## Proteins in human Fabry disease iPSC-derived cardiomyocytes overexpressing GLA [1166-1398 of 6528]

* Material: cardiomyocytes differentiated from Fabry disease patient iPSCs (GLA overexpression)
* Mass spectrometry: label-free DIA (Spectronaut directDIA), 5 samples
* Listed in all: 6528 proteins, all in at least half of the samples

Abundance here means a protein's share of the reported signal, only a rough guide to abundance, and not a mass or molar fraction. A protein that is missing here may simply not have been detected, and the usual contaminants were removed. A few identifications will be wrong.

Gene,Protein,Amount (ppm)
TSFM,"Elongation factor Ts, mitochondrial",110
PACS1,Phosphofurin acidic cluster sorting protein 1,110
ATG4B,Cysteine protease ATG4B,110
NIBAN2,Protein Niban 2,110
GAA,Lysosomal alpha-glucosidase,110
YWHAH,14-3-3 protein eta,110
DSG2,Desmoglein-2,110
NUDT21,Cleavage and polyadenylation specificity factor subunit 5,110
NDUFS5,NADH dehydrogenase [ubiquinone] iron-sulfur protein 5,110
CARHSP1,Calcium-regulated heat-stable protein 1,110
RNPEP,Aminopeptidase B,110
NEBL,Nebulette,110
SUGT1,Protein SGT1 homolog,110
ATP1B1,Sodium/potassium-transporting ATPase subunit beta-1,110
IRGQ,Immunity-related GTPase family Q protein,110
CCAR2,Cell cycle and apoptosis regulator protein 2,110
CSK,Tyrosine-protein kinase CSK,110
PPP2CA,Serine/threonine-protein phosphatase 2A catalytic subunit alpha isoform,110
RCN2,Reticulocalbin-2,110
ABCF1,ATP-binding cassette sub-family F member 1,110
ATAD1,Outer mitochondrial transmembrane helix translocase,110
NPTN,Neuroplastin,110
LYPLA1,Acyl-protein thioesterase 1,110
RIC8A,Chaperone Ric-8A,110
DNAJA2,DnaJ homolog subfamily A member 2,110
RTCB,RNA-splicing ligase RtcB homolog,110
APOE,Apolipoprotein E,110
HRC,Sarcoplasmic reticulum histidine-rich calcium-binding protein,110
NDUFB10,NADH dehydrogenase [ubiquinone] 1 beta subcomplex subunit 10,110
GLMN,Glomulin,110
KPNA2,Importin subunit alpha-1,110
SMC2,Structural maintenance of chromosomes protein 2,110
FKBP11,Peptidyl-prolyl cis-trans isomerase FKBP11,110
SCYL1,N-terminal kinase-like protein,110
EIF4EBP1,Eukaryotic translation initiation factor 4E-binding protein 1,110
MRPL19,Large ribosomal subunit protein bL19m,110
UBE2V1,Ubiquitin-conjugating enzyme E2 variant 1,110
ARPP19,cAMP-regulated phosphoprotein 19,110
MPST,3-mercaptopyruvate sulfurtransferase,110
JPT2,Jupiter microtubule associated homolog 2,110
RO60,RNA-binding protein RO60,110
MCCC2,"Methylcrotonoyl-CoA carboxylase beta chain, mitochondrial",110
RSL1D1,Ribosomal L1 domain-containing protein 1,110
SARNP,SAP domain-containing ribonucleoprotein,110
TMX3,Protein disulfide-isomerase TMX3,110
IPO7,Importin-7,110
HAPLN1,Hyaluronan and proteoglycan link protein 1,110
AP3D1,AP-3 complex subunit delta-1,110
RAB31,Ras-related protein Rab-31,110
STT3B,Dolichyl-diphosphooligosaccharide--protein glycosyltransferase subunit STT3B,110
EHD3,EH domain-containing protein 3,110
GPS1,COP9 signalosome complex subunit 1,110
PSMD5,26S proteasome non-ATPase regulatory subunit 5,110
SSBP1,"Single-stranded DNA-binding protein, mitochondrial",110
SUMF2,Inactive C-alpha-formylglycine-generating enzyme 2,110
POSTN,Periostin,110
TPP1,Tripeptidyl-peptidase 1,110
PSME3,Proteasome activator complex subunit 3,110
CPOX,"Oxygen-dependent coproporphyrinogen-III oxidase, mitochondrial",110
CISD1,CDGSH iron-sulfur domain-containing protein 1,110
AIMP1,Aminoacyl tRNA synthase complex-interacting multifunctional protein 1,110
YKT6,Synaptobrevin homolog YKT6,100
MAGOH/MAGOHB,Protein mago nashi homolog,100
SNRPC,U1 small nuclear ribonucleoprotein C,100
EIF4B,Eukaryotic translation initiation factor 4B,100
GDI1,Rab GDP dissociation inhibitor alpha,100
SNRNP70,U1 small nuclear ribonucleoprotein 70 kDa,100
MYO1C,Unconventional myosin-Ic,100
GART,Trifunctional purine biosynthetic protein adenosine-3,100
AASDHPPT,L-aminoadipate-semialdehyde dehydrogenase-phosphopantetheinyl transferase,100
ETF1,Eukaryotic peptide chain release factor subunit 1,100
PCYOX1,Prenylcysteine oxidase 1,100
NDUFA12,NADH dehydrogenase [ubiquinone] 1 alpha subcomplex subunit 12,100
AMPD2,AMP deaminase 2,100
EIF4A3,Eukaryotic initiation factor 4A-III,100
HMGB3,High mobility group protein B3,100
RPS29,Small ribosomal subunit protein uS14,100
ARPC1A,Actin-related protein 2/3 complex subunit 1A,100
AHSA1,Activator of 90 kDa heat shock protein ATPase homolog 1,100
CADM1,Cell adhesion molecule 1,100
CRTAP,Cartilage-associated protein,100
ERO1A,ERO1-like protein alpha,100
APEH,Acylamino-acid-releasing enzyme,100
ERH,Enhancer of rudimentary homolog,100
LSM3,U6 snRNA-associated Sm-like protein LSm3,100
ENOPH1,Enolase-phosphatase E1,100
PARP1,Poly [ADP-ribose] polymerase 1,100
DPM1,Dolichol-phosphate mannosyltransferase subunit 1,100
ECI1,"Enoyl-CoA delta isomerase 1, mitochondrial",100
CTBP1,C-terminal-binding protein 1,100
S100A4,Protein S100-A4,100
SEC23IP,SEC23-interacting protein,100
RAD23B,UV excision repair protein RAD23 homolog B,100
NAGA,Alpha-N-acetylgalactosaminidase,100
EIF3D,Eukaryotic translation initiation factor 3 subunit D,100
CTSA,Lysosomal protective protein,100
TMX1,Thioredoxin-related transmembrane protein 1,100
MTHFD1L,"Monofunctional C1-tetrahydrofolate synthase, mitochondrial",100
EIF1AY,"Eukaryotic translation initiation factor 1A, Y-chromosomal",100
VASP,Vasodilator-stimulated phosphoprotein,100
PSMB5,Proteasome subunit beta type-5,100
EIF4E,Eukaryotic translation initiation factor 4E,99
NDUFA11,NADH dehydrogenase [ubiquinone] 1 alpha subcomplex subunit 11,99
JPH2,Junctophilin-2,99
SYNPO,Synaptopodin,99
LAMTOR3,Ragulator complex protein LAMTOR3,99
QPRT,Nicotinate-nucleotide pyrophosphorylase [carboxylating],99
PCDH10,Protocadherin-10,99
GSPT1,Eukaryotic peptide chain release factor GTP-binding subunit ERF3A,99
DDB1,DNA damage-binding protein 1,99
SEPTIN8,Septin-8,99
TPM4,Tropomyosin alpha-4 chain,99
HAGH,"Hydroxyacylglutathione hydrolase, mitochondrial",99
PSMD12,26S proteasome non-ATPase regulatory subunit 12,98
OXSR1,Serine/threonine-protein kinase OSR1,98
PDCD4,Programmed cell death protein 4,98
DCUN1D1,DCN1-like protein 1,98
UQCRH,"Cytochrome b-c1 complex subunit 6, mitochondrial",98
DPP3,Dipeptidyl peptidase 3,98
RBM4,RNA-binding protein 4,98
CKMT2,"Creatine kinase S-type, mitochondrial",98
PIH1D1,PIH1 domain-containing protein 1,98
NUMA1,Nuclear mitotic apparatus protein 1,97
SNX6,Sorting nexin-6,97
NOP58,Nucleolar protein 58,97
LBH,Protein LBH,97
STAT3,Signal transducer and activator of transcription 3,97
HSDL2,Hydroxysteroid dehydrogenase-like protein 2,97
CRIP1,Cysteine-rich protein 1,97
ADI1,Acireductone dioxygenase,96
HSD17B4,Peroxisomal multifunctional enzyme type 2,96
UFM1,Ubiquitin-fold modifier 1,96
FARP1,"FERM, ARHGEF and pleckstrin domain-containing protein 1",96
STX7,Syntaxin-7,96
RBPMS,RNA-binding protein with multiple splicing,96
CTPS1,CTP synthase 1,96
TOM1,Target of Myb1 membrane trafficking protein,96
CYFIP1,Cytoplasmic FMR1-interacting protein 1,96
S100A16,Protein S100-A16,96
APOO,MICOS complex subunit MIC26,95
LNPK,Endoplasmic reticulum junction formation protein lunapark,95
EMD,Emerin,95
SH3GLB1,Endophilin-B1,95
PRKACA,cAMP-dependent protein kinase catalytic subunit alpha,95
THSD4,Thrombospondin type-1 domain-containing protein 4,95
ENAH,Protein enabled homolog,94
PELP1,"Proline-, glutamic acid- and leucine-rich protein 1",94
POLR2B,DNA-directed RNA polymerase II subunit RPB2,94
ACTBL2,Beta-actin-like protein 2,94
TOP1,DNA topoisomerase 1,94
TXNRD1,"Thioredoxin reductase 1, cytoplasmic",94
ACAA2,"3-ketoacyl-CoA thiolase, mitochondrial",94
GATM,"Glycine amidinotransferase, mitochondrial",94
DPY30,Protein dpy-30 homolog,94
SERPINB1,Leukocyte elastase inhibitor,94
EPS15L1,Epidermal growth factor receptor substrate 15-like 1,94
BCAT1,"Branched-chain-amino-acid aminotransferase, cytosolic",93
EBP,"3-beta-hydroxysteroid-Delta(8),Delta(7)-isomerase",93
PPFIBP1,Liprin-beta-1,93
RER1,Protein RER1,93
CDV3,Protein CDV3 homolog,93
CLINT1,Clathrin interactor 1,93
DUSP3,Dual specificity protein phosphatase 3,93
SNX2,Sorting nexin-2,93
EDF1,Endothelial differentiation-related factor 1,93
PPP1CC,Serine/threonine-protein phosphatase PP1-gamma catalytic subunit,93
MTAP,S-methyl-5'-thioadenosine phosphorylase,93
BOLA2,BolA-like protein 2,93
CCAR1,Cell division cycle and apoptosis regulator protein 1,93
ATP6V0D1,V-type proton ATPase subunit d 1,93
RBM12,RNA-binding protein 12,92
BASP1,Brain acid soluble protein 1,92
ACTR1B,Beta-centractin,92
OAT,"Ornithine aminotransferase, mitochondrial",92
PSPH,Phosphoserine phosphatase,92
FAM98A,Protein FAM98A,92
ME2,"NAD-dependent malic enzyme, mitochondrial",92
DKC1,H/ACA ribonucleoprotein complex subunit DKC1,92
SH3BGR,SH3 domain-binding glutamic acid-rich protein,91
RPA1,Replication protein A 70 kDa DNA-binding subunit,91
TBC1D8B,TBC1 domain family member 8B,91
SUCLA2,"Succinate--CoA ligase [ADP-forming] subunit beta, mitochondrial",91
DEK,Protein DEK,91
IDI1,Isopentenyl-diphosphate Delta-isomerase 1,91
ACAA1,"3-ketoacyl-CoA thiolase, peroxisomal",91
SGPL1,Sphingosine-1-phosphate lyase 1,91
GORASP2,Golgi reassembly-stacking protein 2,91
FEN1,Flap endonuclease 1,91
EIF3K,Eukaryotic translation initiation factor 3 subunit K,90
IDH3B,"Isocitrate dehydrogenase [NAD] subunit beta, mitochondrial",90
SUCLG1,"Succinate--CoA ligase [ADP/GDP-forming] subunit alpha, mitochondrial",90
MRPS23,Small ribosomal subunit protein mS23,90
HSD17B12,Very-long-chain 3-oxoacyl-CoA reductase,90
TRIP10,Cdc42-interacting protein 4,90
PPP6R2,Serine/threonine-protein phosphatase 6 regulatory subunit 2,90
LUC7L2,Putative RNA-binding protein Luc7-like 2,89
ECPAS,Proteasome adapter and scaffold protein ECM29,89
SCO1,"Protein SCO1 homolog, mitochondrial",89
PRMT5,Protein arginine N-methyltransferase 5,89
HSPA2,Heat shock-related 70 kDa protein 2,89
PAK2,Serine/threonine-protein kinase PAK 2,89
FUCA1,Tissue alpha-L-fucosidase,89
PPIC,Peptidyl-prolyl cis-trans isomerase C,89
CPPED1,Serine/threonine-protein phosphatase CPPED1,89
RCC2,Protein RCC2,89
P3H4,Endoplasmic reticulum protein SC65,89
NT5DC2,5'-nucleotidase domain-containing protein 2,88
NECTIN2,Nectin-2,88
AK4,"Adenylate kinase 4, mitochondrial",88
RPL35A,Large ribosomal subunit protein eL33,88
CHMP4B,Charged multivesicular body protein 4b,88
SRP54,Signal recognition particle subunit SRP54,88
UBAP2L,Ubiquitin-associated protein 2-like,88
CBR1,Carbonyl reductase [NADPH] 1,88
VKORC1L1,Vitamin K epoxide reductase complex subunit 1-like protein 1,88
RRAS,Ras-related protein R-Ras,88
SMPX,Small muscular protein,88
SFSWAP,"Splicing factor, suppressor of white-apricot homolog",88
AP3B1,AP-3 complex subunit beta-1,88
NCKAP1,Nck-associated protein 1,88
TIGAR,"Fructose-2,6-bisphosphatase TIGAR",87
ECHDC1,Ethylmalonyl-CoA decarboxylase,87
MCM3,DNA replication licensing factor MCM3,87
NDUFS4,"NADH dehydrogenase [ubiquinone] iron-sulfur protein 4, mitochondrial",87
LPP,Lipoma-preferred partner,87
IDE,Insulin-degrading enzyme,87
RTN3,Reticulon-3,87
GRIPAP1,GRIP1-associated protein 1,87
MLEC,Malectin,87
GPC1,Glypican-1,87
DHX15,ATP-dependent RNA helicase DHX15,86
PTGR1,Prostaglandin reductase 1,86
NT5C,"5'(3')-deoxyribonucleotidase, cytosolic type",86